# ENPP2, Ectonucleotide pyrophosphatase/phosphodiesterase 2 in Canis lupus

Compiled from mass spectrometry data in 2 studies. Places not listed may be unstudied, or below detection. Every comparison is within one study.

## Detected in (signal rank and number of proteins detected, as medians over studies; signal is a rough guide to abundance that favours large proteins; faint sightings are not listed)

* cerebrospinal fluid; #59 of 1000 (1 study)

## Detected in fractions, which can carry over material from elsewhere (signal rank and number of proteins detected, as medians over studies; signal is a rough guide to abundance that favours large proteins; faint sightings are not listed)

* cerebrospinal fluid, depleted of abundant proteins; #53 of 1100 (1 study)
* cerebrospinal fluid, SEC fraction 5; #75 of 1200 (1 study)
* adipose-derived mesenchymal stem cells, culture medium; #160 of 770 (1 study)
* cerebrospinal fluid, extracellular vesicles; #220 of 1300 (1 study)
* cerebrospinal fluid, SEC fraction 4; #230 of 1100 (1 study)

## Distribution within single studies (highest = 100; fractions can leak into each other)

* fractions of cerebrospinal fluid: depleted of abundant proteins 100, whole 71, SEC fraction 5 35, extracellular vesicles 9, down to SEC fraction 4 5

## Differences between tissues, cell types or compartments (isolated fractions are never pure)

* SEC fraction 3 (EV-enriched) vs intact CSF [pooled cerebrospinal fluid from dogs]: 7.2x lower (n=3)
* SEC fraction 3 vs SEC fraction 5 [pooled cerebrospinal fluid from dogs]: 4.9x lower (n=3)